PC 15-MHDA_18:1

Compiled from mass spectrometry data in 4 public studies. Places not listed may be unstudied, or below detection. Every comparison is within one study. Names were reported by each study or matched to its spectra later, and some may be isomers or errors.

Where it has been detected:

- blood plasma (Mus musculus); 2 studies
- HT-1080 cells (Homo sapiens); 1 study
- heart (Mus musculus); 1 study
- heart ventricle (Mus musculus); 1 study

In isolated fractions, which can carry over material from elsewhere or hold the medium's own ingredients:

- kidney cortex, mitochondria (Rattus norvegicus); 1 study

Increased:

- blood plasma of adult male FVB/N mice; swim training (4 weeks) vs non-swimming: 1.5× (n=6)
- ventricles of 26-week-old male mice; dilated cardiomyopathy vs non-transgenic, both on standard chow: 1.5× (n=7)
- ventricles of 26-week-old male mice; alkylglycerol diet vs standard chow, in non-transgenic mice: 1.5× (n=7)

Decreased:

- blood plasma of 26-week-old female mice; alkylglycerol diet vs standard chow, in dilated cardiomyopathy: 1.5× (n=7)
- blood plasma of 26-week-old female mice; alkylglycerol diet vs standard chow, in non-transgenic mice: 1.9× (n=11)
- blood plasma of 26-week-old male mice; alkylglycerol diet vs standard chow, in dilated cardiomyopathy: 1.7× (n=8)